**Homo sapiens MXD3, Max dimerization protein 3**

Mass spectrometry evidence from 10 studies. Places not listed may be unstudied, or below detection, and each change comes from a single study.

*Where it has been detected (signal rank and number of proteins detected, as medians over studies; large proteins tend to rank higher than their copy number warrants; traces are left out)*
VL-17A cells; rank 3700 of 6100 (1 study)
breast; rank 3900 of 5900 (1 study)
HEK293 cells; rank 4600 of 7600 (2 studies, 3600 to 5600)
SEM cells; rank 5400 of 8100 (1 study)

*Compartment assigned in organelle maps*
mitochondrion (UniProt gives nucleus); NCI-H1975 cells

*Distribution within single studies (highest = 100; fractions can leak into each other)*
MOLT-3 cells 100, MHH-CALL-3 cells 99, NALM-6 cells 90, REH cells 86, down to TANOUE cells 30

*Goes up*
human Calu-3 lung adenocarcinoma cells | ancestral SARS-CoV-2 (7 days) vs not infected | 1.8× (n=3)
human PaTu-8988T pancreatic cancer cells | 500 nM brequinar (24 h) vs DMSO | 1.7× (n=3)
human PaTu-8988T pancreatic cancer cells | 5 uM brequinar (24 h) vs DMSO | 5.1× (n=3)
human SEM B-cell acute lymphoblastic leukemia cells carrying an auxin-inducible degron on CTCF | CTCF degradation by IAA (48 h) vs untreated | 1.4× (n=3)
vastus lateralis skeletal muscle of adult men | long-term endurance training vs untrained, in men | 1.5× (n=9)
vastus lateralis skeletal muscle of adult women | long-term endurance training vs untrained, in women | 1.6× (n=8)